Haloferax volcanii tif2a (translation initiation factor aIF-2 alpha subunit)

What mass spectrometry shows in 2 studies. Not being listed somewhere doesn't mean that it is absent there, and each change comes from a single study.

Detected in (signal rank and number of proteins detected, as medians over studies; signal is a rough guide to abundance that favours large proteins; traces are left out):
• cultured cells	#130 of 2200 (1 study)

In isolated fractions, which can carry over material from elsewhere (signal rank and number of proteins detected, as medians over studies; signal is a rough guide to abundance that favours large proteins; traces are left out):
• cultured cells, soluble fraction	#260 of 2200 (1 study)
• cultured cells, membranes	#430 of 2200 (1 study)